== Escherichia coli mrr (Type IV methyl-directed restriction enzyme EcoKMrr) ==

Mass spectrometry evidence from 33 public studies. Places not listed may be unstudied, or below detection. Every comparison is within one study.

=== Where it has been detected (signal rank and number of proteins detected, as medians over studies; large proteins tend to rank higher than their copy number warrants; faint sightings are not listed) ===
- cultured cells (Escherichia coli with Escherichia virus T7) | no. 960 of 2700 (1 study)
- cultured cells | no. 1100 of 2000 (28 studies, middle half 1000 to 1400)

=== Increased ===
- Escherichia coli K-12 DH5α cells grown in M9LB medium; early stationary phase vs exponential phase: 1.4x (n=3)
- Escherichia coli K-12 MG1655 cells grown in Gutnick minimal medium and nitrogen-starved for 24 h; hfq deletion vs wild type: 1.8x (n=3)

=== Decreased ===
- Escherichia coli K-12 cells; editing-deficient IleRS vs wild-type IleRS, both with clpB deletion and valine added: 2.3x (n=4)
- Escherichia coli K-12 cells; editing-deficient IleRS vs wild-type IleRS, both with clpB deletion and norvaline added: 2.2x (n=4)
- Escherichia coli K-12 cells; valine added vs no addition, editing-deficient IleRS with clpB deletion: 2.6x (n=4)
- Escherichia coli K-12 cells; norvaline added vs no addition, editing-deficient IleRS with clpB deletion: 2.4x (n=4); this study has 2 more such comparisons
- Escherichia coli W3110 Δrha cells carrying a rhamnose-inducible expression vector, grown in LB; periplasmic hGH production (DsbA signal peptide) vs empty vector: quantified only in empty vector (n=3)
- Escherichia coli W3110 Δrha cells carrying a rhamnose-inducible expression vector, grown in LB; periplasmic hGH production (OmpA signal peptide) vs empty vector: 1.7x (n=3)
- Escherichia coli K-12 MG1655 cells grown in Gutnick minimal medium and nitrogen-starved for 24 h; sdsR deletion vs wild type: 1.9x (n=3)
- soluble fraction of E. coli delta metC cells grown in minimal medium to stationary phase; Resc4 expression vs natural metC expression: 1.6x (n=3)